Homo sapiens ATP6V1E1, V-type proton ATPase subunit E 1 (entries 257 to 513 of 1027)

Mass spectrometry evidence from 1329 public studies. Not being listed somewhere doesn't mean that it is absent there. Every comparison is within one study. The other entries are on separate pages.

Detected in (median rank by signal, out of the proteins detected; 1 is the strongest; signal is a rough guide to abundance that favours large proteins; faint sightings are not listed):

- Jurkat cells	no. 1200 of 5900 (18 studies, middle half 800 to 1300)
- BxPC-3 cells	no. 880 of 3300 (3 studies, 870 to 1600)
- SK-N-BE(2) cells	no. 1200 of 6600 (2 studies, 610 to 1900)
- MAST109 cells	no. 1400 of 8700 (1 study)
- blood outgrowth endothelial cells	no. 1400 of 8300 (1 study)
- skin dermal-epidermal junction	no. 460 of 920 (1 study)
- bronchial epithelial cells (Homo sapiens with Severe acute respiratory syndrome-related coronavirus)	no. 1100 of 5400 (1 study)
- brain endothelial cells	no. 1400 of 8500 (1 study)
- pancreatic tumor	no. 1400 of 8200 (2 studies, 1300 to 1500)
- LPS141 cells	no. 1300 of 6600 (1 study)
- MM.1S cells	no. 1200 of 5600 (8 studies, middle half 930 to 1300)
- hepatic progenitor cells	no. 900 of 3400 (1 study)
- pluripotent stem cells	no. 1200 of 5600 (1 study)
- MNT-1 cells	no. 1200 of 5800 (2 studies, 800 to 1600)
- MM6 cells	no. 1200 of 5900 (1 study)
- neuroepithelial stem cells	no. 890 of 3200 (1 study)
- ChiPS4 cells	no. 970 of 3900 (1 study)
- HFFF-TERT fibroblasts (Homo sapiens with human cytomegalovirus)	no. 1200 of 5800 (1 study)
- iPSC-derived cardiomyocyte differentiation culture	no. 1000 of 4400 (1 study)
- HFF-1 cells (Homo sapiens with Monkeypox virus)	no. 860 of 3000 (1 study)
- neural progenitor cells	no. 990 of 4000 (6 studies, 780 to 1500)
- lung	no. 910 of 3400 (9 studies, middle half 870 to 1200)
- CD34+ hematopoietic stem/progenitor cells	no. 1300 of 7000 (1 study)
- MDA-MB-468 cells	no. 1200 of 6200 (4 studies, 980 to 1300)
- bronchial epithelial cells (Homo sapiens with Severe acute respiratory syndrome coronavirus 2)	no. 1200 of 5400 (1 study)
- testis	no. 1200 of 5700 (1 study)
- fibroblasts (Homo sapiens with Human betaherpesvirus 5)	no. 1300 of 6900 (1 study)
- SeAx cells	no. 940 of 3500 (1 study)
- exocrine pancreas	no. 1200 of 5800 (2 studies, 1100 to 1400)
- KURAMOCHI cells	no. 1100 of 5100 (1 study)
- LX-2 cells	no. 1400 of 7300 (2 studies, 1100 to 1700)
- HEK293T cells (Homo sapiens with Severe acute respiratory syndrome coronavirus 2)	no. 1200 of 5200 (1 study)
- brain organoids (Homo sapiens with Oropouche virus)	no. 1200 of 5200 (1 study)
- induced hepatocytes	no. 1200 of 5900 (1 study)
- EOL-1 cells	no. 1200 of 5900 (1 study)
- B cells	no. 870 of 2900 (3 studies, 770 to 1400)
- MFM223 and MDA-MB-231 cells	no. 1400 of 6900 (1 study)
- SIG-M5 cells	no. 1200 of 5800 (1 study)
- lung alveoli	no. 670 of 1700 (1 study)
- pelvis bone marrow	no. 1200 of 5500 (1 study)
- breast cell lines	no. 790 of 2300 (1 study)
- SKM-1 cells	no. 1300 of 6000 (1 study)
- DKFZ-BT66 cells	no. 1200 of 5700 (1 study)
- KGN cells	no. 1100 of 4200 (2 studies, 850 to 1300)
- occipital artery	no. 1100 of 4200 (1 study)
- ABC-1 cells	no. 950 of 3300 (1 study)
- patient-derived glioblastoma cells	no. 1100 of 4100 (1 study)
- alveoli	no. 620 of 1400 (1 study)
- SiHa cells (Homo sapiens with Human papillomavirus type 16)	no. 1000 of 3900 (1 study)
- cholangiocytes	no. 1400 of 7500 (1 study)
- A-498 cells	no. 1400 of 7400 (1 study)
- OCI-AML5 cells	no. 1300 of 5900 (1 study)
- liver endothelial cells	no. 1500 of 8400 (1 study)
- spinal cord	no. 480 of 820 (1 study)
- Calu-3 cells (Homo sapiens with Severe acute respiratory syndrome coronavirus 2)	no. 1400 of 7400 (3 studies, 1300 to 2300)
- fibroblastic foci	no. 750 of 2000 (2 studies, 750 to 760)
- SNU-387 cells	no. 1300 of 6300 (2 studies, 1200 to 1500)
- EA.hy926 cells	no. 1500 of 7900 (2 studies, 1200 to 1800)
- pancreatic cancer cells	no. 1300 of 6300 (3 studies, 1200 to 2100)
- DKFZ-BT40 cells	no. 1300 of 5600 (1 study)
- HFFF-TERT fibroblasts	no. 1400 of 6900 (2 studies, 1300 to 1500)
- differentiated neurons	no. 960 of 3200 (1 study)
- U2OS cells	no. 1300 of 5900 (16 studies, middle half 940 to 1600)
- oocytes	no. 740 of 1900 (1 study)
- meninges	no. 890 of 2800 (2 studies, 700 to 1100)
- GSC456 glioblastoma stem cells	no. 1400 of 7000 (1 study)
- MRC-5 cells (Homo sapiens with Simian adenovirus Y25 with Severe acute respiratory syndrome coronavirus 2)	no. 1300 of 5900 (1 study)
- H9 embryonic stem cells	no. 1100 of 4600 (1 study)
- myotubes	no. 860 of 2500 (3 studies, 730 to 1400)
- HT-29 cells	no. 1600 of 9100 (3 studies, 1300 to 1700)
- U937 cells	no. 1300 of 5800 (5 studies, 490 to 1600)
- placental villi (Homo sapiens with Zika virus)	no. 970 of 3200 (1 study)
- cortical plate	no. 870 of 2600 (1 study)
- SW1990 cells	no. 1400 of 7000 (1 study)
- adipose-derived stem cells	no. 950 of 3100 (1 study)
- HEK293T cells (Homo sapiens with Human immunodeficiency virus 1)	no. 480 of 800 (1 study)
- head and neck squamous cell carcinoma tumor	no. 1600 of 9200 (1 study)
- EBC-1 cells	no. 1200 of 5000 (2 studies, 1100 to 1300)
- dental pulp stem cells	no. 1100 of 4400 (1 study)
- HFF-1 cells	no. 1200 of 4700 (4 studies, 780 to 1600)
- blood	no. 1000 of 3400 (1 study)
- umbilical vein endothelial cells	no. 1300 of 5600 (4 studies, 900 to 1500)
- iPSC-derived myoblasts	no. 1300 of 5700 (1 study)
- OMM2.3 cells	no. 990 of 3300 (1 study)
- WM-266-4 cells	no. 860 of 2500 (1 study)
- OCI-AML2 cells	no. 1400 of 6100 (1 study)
- U1 cells (Homo sapiens with Human immunodeficiency virus 1)	no. 1400 of 6400 (1 study)
- mesangial cells	no. 1400 of 6800 (1 study)
- MIA PaCa-2 cells	no. 1300 of 5600 (10 studies, middle half 1100 to 1500)
- fibroblasts	no. 1300 of 5700 (6 studies, 1100 to 1600)
- ES-2 cells	no. 1200 of 4800 (1 study)
- myoblasts (Homo sapiens with Zika virus)	no. 1000 of 3300 (1 study)
- NB1 cells	no. 1600 of 8300 (2 studies, 1100 to 2100)
- HFFF-TERT fibroblasts (Homo sapiens with Vaccinia virus)	no. 1500 of 6900 (2 studies, 1400 to 1500)
- A549-ACE2 cells (Homo sapiens with Severe acute respiratory syndrome-related coronavirus)	no. 1300 of 5700 (1 study)
- 786-O cells	no. 540 of 920 (2 studies, 97 to 980)
- HaCaT cells	no. 1100 of 3900 (7 studies, 840 to 1900)
- SW480 cells	no. 1500 of 6900 (5 studies, 770 to 1900)
- mural thrombus	no. 740 of 1700 (1 study)
- craniopharyngioma	no. 1100 of 3600 (1 study)
- oral squamous cell carcinoma	no. 1200 of 4600 (1 study)
- coronary artery endothelial cells	no. 1100 of 3900 (4 studies, 940 to 1700)
- reticulocytes	no. 610 of 1200 (1 study)
- skull bone marrow	no. 1200 of 4300 (1 study)
- peripheral blood leukocytes	no. 1100 of 4100 (1 study)
- bone marrow mesenchymal stromal cells	no. 1200 of 4800 (2 studies, 1100 to 1400)
- colon goblet cells	no. 1500 of 6800 (1 study)
- foreskin fibroblasts	no. 980 of 3000 (3 studies, 660 to 1400)
- lymph node	no. 800 of 2000 (1 study)
- mesenchymal stem cells	no. 1200 of 4800 (4 studies, 550 to 2700)
- ovarian tumor	no. 1500 of 7300 (3 studies, 1300 to 1600)
- MEL202 R625G-DEG cells	no. 1600 of 7900 (1 study)
- SUM159PT cells	no. 1300 of 5600 (5 studies, 780 to 1600)
- intestinal epithelial cell monolayers	no. 1300 of 5500 (1 study)
- rectal cancer	no. 1100 of 4000 (1 study)
- ocular surface	no. 720 of 1600 (1 study)
- colon	no. 1200 of 4300 (8 studies, middle half 1000 to 1600)
- HFFF2 cells	no. 1500 of 6700 (1 study)
- intervertebral disc (Homo sapiens with Mycobacterium tuberculosis)	no. 670 of 1400 (1 study)
- Burkitt lymphoma tumor	no. 1300 of 4900 (1 study)
- neuroblastoma cells	no. 720 of 1600 (3 studies, 510 to 780)
- naive pluripotent stem cells	no. 1200 of 4300 (1 study)
- OE19 cells	no. 1000 of 3200 (1 study)
- right atrium	no. 1300 of 5200 (2 studies, 990 to 1700)
- cardiac microtissue	no. 1000 of 3300 (1 study)
- SW620 cells	no. 1500 of 6800 (3 studies, 1000 to 1900)
- NLF cells	no. 1100 of 3600 (1 study)
- induced pluripotent stem cells	no. 1600 of 7500 (18 studies, middle half 1200 to 1700)
- VCaP cells	no. 1500 of 6300 (2 studies, 1300 to 1600)
- MOLM-13 cells	no. 1400 of 5800 (3 studies, 870 to 1900)
- RD cells	no. 1600 of 7700 (2 studies, 1400 to 1800)
- DLD-1 cells	no. 1500 of 6600 (5 studies, 1100 to 1800)
- H1299 cells	no. 1600 of 7300 (3 studies, 1500 to 2000)
- LP-1 cells	no. 1700 of 8100 (1 study)
- BeWo b30 cells	no. 1200 of 4000 (1 study)
- A549-ACE2 cells (Homo sapiens with Severe acute respiratory syndrome coronavirus 2)	no. 1400 of 5700 (3 studies, 1300 to 1500)
- LNCaP cells	no. 1400 of 6000 (7 studies, 1100 to 2400)
- naive B cells	no. 1100 of 3300 (2 studies, 530 to 1600)
- OV231 cells	no. 1600 of 7200 (1 study)
- skin	no. 1100 of 3400 (10 studies, middle half 970 to 1400)
- A549 cells (Homo sapiens with Influenza A virus)	no. 1600 of 7100 (4 studies, 1400 to 1600)
- ML-2 cells	no. 1400 of 5800 (1 study)
- MEG-01 cells	no. 1600 of 7300 (2 studies, 1100 to 2100)
- A549-ACE2 cells	no. 1400 of 5700 (3 studies, 1200 to 1500)
- A2780 cells	no. 1600 of 7300 (3 studies, 1100 to 1600)
- podocytes	no. 980 of 2700 (2 studies, 890 to 1100)
- iPSC-derived cardiomyocytes	no. 1500 of 6100 (6 studies, 1300 to 2000)
- embryonic stem cells	no. 1600 of 7100 (6 studies, 1200 to 2200)
- bone marrow mesenchymal progenitor cells	no. 1100 of 3500 (1 study)
- blastocyst	no. 1400 of 5800 (1 study)
- glioblastoma cells	no. 1100 of 3600 (7 studies, 480 to 1500)
- placental villi	no. 1100 of 3200 (1 study)
- hematopoietic stem cells	no. 1100 of 3500 (1 study)
- SK-HEP-1 cells	no. 1200 of 3600 (1 study)
- iPSC-derived podocytes	no. 1100 of 3400 (1 study)
- ME-1 cells	no. 1500 of 5800 (1 study)
- gastric cancer cell lines	no. 1700 of 7500 (1 study)
- THP-1 macrophages (Homo sapiens with Vaccinia virus)	no. 1600 of 7200 (1 study)
- SK-OV-3 cells	no. 1300 of 4900 (2 studies, 1100 to 1600)
- RPE1 cells	no. 1100 of 3000 (5 studies, 770 to 1600)
- chronic lymphocytic leukemia cells	no. 1200 of 3800 (3 studies, 1200 to 1900)
- HEK293T cells	no. 1400 of 5400 (42 studies, middle half 1100 to 1700)
- iris	no. 1000 of 2800 (1 study)
- AML blasts	no. 1400 of 5000 (1 study)
- HEK293T cells (Homo sapiens with Human immunodeficiency virus 2)	no. 580 of 890 (1 study)
- Caco-2 cells (Homo sapiens with Severe acute respiratory syndrome coronavirus 2)	no. 1400 of 5100 (4 studies, 890 to 1900)
- A549 cells	no. 1500 of 6300 (27 studies, middle half 1200 to 1800)
- DU145 cells	no. 1500 of 6200 (2 studies)
- NCI-H660 cells	no. 1900 of 9500 (1 study)
- menstrual blood-derived mesenchymal stem cells	no. 700 of 1300 (1 study)
- HPNE cells	no. 1400 of 4900 (1 study)
- LS174T cells	no. 1500 of 6000 (1 study)
- ReN-derived astrocytes	no. 940 of 2300 (1 study)
- thyroid gland	no. 1300 of 4100 (2 studies, 1000 to 1500)
- carotid atherosclerotic plaque	no. 1100 of 3000 (2 studies, 880 to 1300)
- HLE-B3 cells	no. 1300 of 4600 (1 study)
- acute myeloid leukemia cells	no. 1300 of 4300 (1 study)
- Huh7 cells (Homo sapiens with Severe acute respiratory syndrome coronavirus 2)	no. 1500 of 5900 (2 studies, 1300 to 1800)
- 293T cells	no. 1400 of 5400 (2 studies, 1100 to 1700)
- HT-1080 cells	no. 1400 of 5000 (5 studies, 810 to 2000)
- granulosa cells	no. 1200 of 4000 (4 studies, 950 to 1600)
- liver metastasis	no. 1600 of 7000 (1 study)
- HEK293 cells	no. 1500 of 5700 (40 studies, middle half 1300 to 2000)
- prostate cancer cells	no. 1800 of 8400 (2 studies, 1300 to 2300)
- lung tumor	no. 1400 of 4700 (5 studies, 1000 to 1500)
- KM12 cells	no. 1500 of 5500 (2 studies, 1200 to 1700)
- brown adipocytes	no. 1100 of 3100 (1 study)
- jejunal enterocytes	no. 1600 of 6200 (1 study)
- H460 cells	no. 1400 of 4800 (2 studies, 770 to 2000)
- keratinocytes	no. 1300 of 4000 (4 studies, 640 to 1900)
- peripheral blood leukemia cells	no. 1500 of 5600 (3 studies, 1300 to 1600)
- transplanted colon organoids	no. 1400 of 4700 (1 study)
- RPMI-8226 cells	no. 1600 of 6200 (2 studies, 1100 to 2000)
- Calu-3 cells	no. 1700 of 7400 (2 studies, 1400 to 2100)
- cultured adipocytes	no. 1500 of 6000 (1 study)
- left ventricle myocardium	no. 1100 of 2800 (1 study)
- drain fluid	no. 770 of 1500 (1 study)
- meibomian gland carcinoma cells	no. 1200 of 3800 (1 study)
- differentiated neural progenitor cells	no. 1500 of 5900 (1 study)
- SET-2 cells	no. 1500 of 5900 (1 study)
- breast	no. 1500 of 5900 (3 studies, 1200 to 3100)
- K562 cells	no. 1600 of 6100 (21 studies, middle half 1200 to 1900)
- nasal mucosa	no. 1300 of 4000 (1 study)
- MelJuSo cells	no. 1400 of 5000 (2 studies, 920 to 1900)
- NB4 cells	no. 1400 of 4900 (2 studies, 960 to 1900)
- HepG2 cells	no. 1500 of 5800 (21 studies, middle half 1200 to 2000)
- placenta	no. 900 of 2000 (2 studies, 710 to 1100)
- memory T cells	no. 1500 of 5500 (1 study)
- UMRC-2 cells	no. 1000 of 2400 (1 study)
- KG-1a cells	no. 1600 of 6000 (1 study)
- peripheral blood AML blasts	no. 1500 of 5500 (1 study)
- adipocytes	no. 1200 of 3700 (2 studies, 1200 to 1300)
- OCI-Ly1 cells	no. 1800 of 7900 (1 study)
- gastric tumor tissue	no. 780 of 1500 (1 study)
- OVCAR-3 cells	no. 1900 of 8700 (2 studies, 1400 to 2400)
- mature scar	no. 770 of 1400 (1 study)
- vertebra bone marrow	no. 1500 of 5400 (1 study)
- articular chondrocytes	no. 1700 of 7200 (1 study)
- sperm	no. 1200 of 3600 (4 studies, 800 to 1700)
- glioma stem cells	no. 1700 of 7000 (3 studies, 770 to 2200)
- skin fibroblasts	no. 1300 of 3900 (8 studies, middle half 1200 to 1500)
- UPMD2 cells	no. 1200 of 3200 (1 study)
- mitral valve	no. 1100 of 3000 (1 study)
- Huh7 cells (Homo sapiens with MERS coronavirus)	no. 1700 of 6900 (1 study)
- C3A cells	no. 1200 of 3400 (1 study)
- NALM-6 cells	no. 1900 of 8100 (1 study)
- NCI-H292 cells	no. 1600 of 6000 (1 study)
- skin mast cells	no. 1100 of 2900 (1 study)
- LM2 cells	no. 1800 of 7400 (1 study)
- SCC13 cells	no. 1400 of 4400 (1 study)
- Panc-1 cells	no. 1700 of 6200 (6 studies, 1100 to 2800)
- skeletal muscle myotubes	no. 1200 of 3400 (2 studies, 1200 to 1300)
- H1792 cells	no. 1100 of 2900 (1 study)
- RCC4 cells	no. 1700 of 6300 (1 study)
- pancreatic stroma	no. 940 of 2000 (1 study)
- Ishikawa cells	no. 1500 of 5400 (2 studies, 1000 to 2100)
- lymphoma cell lines	no. 2000 of 9100 (1 study)
- Ramos cells	no. 1400 of 4500 (5 studies, 1200 to 1700)
- HCT116 cells	no. 1600 of 5600 (28 studies, middle half 1300 to 1900)
- endothelial cells	no. 1400 of 4300 (1 study)
- BT-20 cells	no. 1600 of 6000 (2 studies, 1100 to 2200)
- ovarian carcinoma	no. 1400 of 4400 (1 study)
- exocrine pancreas parenchyma	no. 1100 of 2500 (1 study)
- embryoid bodies	no. 1500 of 4700 (1 study)
- LGG275 astrocytoma cells	no. 1600 of 5300 (1 study)
- 1321N1 cells	no. 2200 of 11000 (1 study)
- cartilage chondrocytes	no. 1200 of 3100 (1 study)
- A549 cells (Homo sapiens with Influenza B virus)	no. 1600 of 5300 (1 study)
- BJ-5ta cells	no. 1700 of 6400 (1 study)
- T cells	no. 1300 of 3700 (7 studies, 530 to 1800)
- CD8+ T cells	no. 1100 of 2500 (2 studies, 690 to 1500)
- olfactory neuroepithelial cells	no. 1200 of 2900 (1 study)
- MDA-MB-231-LM2 cells	no. 1600 of 5600 (1 study)
- HPAC cells	no. 1700 of 6100 (1 study)
- MCF7 and T47D cells	no. 1900 of 7400 (1 study)
- A549-hACE2 cells	no. 1800 of 6700 (1 study)
- SNU-C5 cells (Homo sapiens with Escherichia coli)	no. 2100 of 9100 (1 study)